Polar metabolites in serum of sham-operated mice (positive-ion LC-MS)

Mice underwent a sham abdominal operation without cecal ligation, received subcutaneous saline and an imipenem/cilastatin dose, and were given drinking water by gavage at 6 and 18 hours. Serum taken at 24 hours was profiled by untargeted reversed-phase LC-MS in positive ion mode. These animals serve as the non-septic reference for the cecal ligation and puncture sepsis model.

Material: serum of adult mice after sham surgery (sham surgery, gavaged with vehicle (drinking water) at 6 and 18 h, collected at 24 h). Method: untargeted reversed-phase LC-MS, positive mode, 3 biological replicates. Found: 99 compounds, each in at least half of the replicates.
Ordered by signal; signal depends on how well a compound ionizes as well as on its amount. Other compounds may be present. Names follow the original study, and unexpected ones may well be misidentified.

1. Betaine
2. CAR 2:0
3. Choline
4. Carnitine
5. Creatine
6. Adenosine
7. Proline
8. Histidine
9. Galactosamine
10. Leucine
11. Creatinine
12. Valine
13. 3-Methylhistidine
14. Tryptophan
15. Nicotinamide
16. Corticosterone
17. Taurine
18. Isoleucine
19. Inosine
20. Tyrosine
21. Serotonin
22. Alanine
23. Methionine
24. Trigonelline
25. CAR 3:0
26. N1-Methyl-2-pyridone-5-carboxamide
27. CAR 4:0
28. Threonine
29. Pantothenic acid
30. Allantoin
31. Methyl indole-3-acetate
32. 2-Methylbutyrylcarnitine
33. Cytidine
34. Pyroglutamic acid
35. 4-Amino-3-hydroxybenzoic acid
36. Thiamine
37. N3,N4-Dimethylarginine
38. Xanthosine
39. Indole-3-carboxaldehyde
40. Serine
41. Guanosine
42. Lysine
43. N-Acetylornithine
44. Glutamic acid
45. Daidzein
46. 4-Indolecarbaldehyde
47. 1-Methylhydantoin
48. 3'-AMP
49. 5-Aminolevulinic acid
50. N-Acetyltryptophan
51. Trimethylamine N-oxide
52. N-Acetylhistidine
53. Indole-3-lactic acid
54. 3-Ureidopropionic acid
55. Nicotinamide N-oxide
56. N-Acetylglutamine
57. Prolylleucine
58. Indole-3-acetic acid
59. N6,N6,N6-Trimethyllysine
60. Methionine sulfoxide
61. N-Acetylglucosamine
62. 7-Methylguanine
63. N-Acetylphenylalanine
64. Pipecolic acid
65. Hippuric acid
66. 4-Pyridoxic acid
67. N-Acetylglycine
68. N-Acetylarginine
69. Isovalerylglycine
70. Glycine
71. Homocarnosine
72. Kynurenine
73. CAR 8:0
74. Deoxycytidine
75. 3-Hydroxyhippuric acid
76. Urocanic acid
77. 4-Guanidinobutyric acid
78. N-Acetylalanine
79. 2-Aminoadipic acid
80. 5-Hydroxyindoleacetic acid
81. N2-Acetyllysine
82. Vanillyl alcohol
83. Deoxycorticosterone
84. Picolinic acid
85. Homocitrulline
86. delta-Valerolactam
87. Phosphocholine
88. N-Acetylglutamic acid
89. Kynurenic acid or Indole-3-glyoxylic acid
90. Dihydrothymine
91. N-Acetyltyrosine
92. N8-Acetylspermidine
93. O-Acetylserine
94. N-Acetylproline
95. 4,8-Dihydroxyquinoline-2-carboxylic acid
96. N-Acetylhistamine
97. Nicotinic acid
98. 1-Methyladenine
99. N-Acetylneuraminic acid

Ketamine (annotated as its S-enantiomer), its metabolite norketamine and xylazine, drugs routinely used to anaesthetize mice before blood collection, account for most of the signal. Below them the list is led by betaine, choline, acetylcarnitine, carnitine and creatine, typical abundant polar constituents of mouse serum.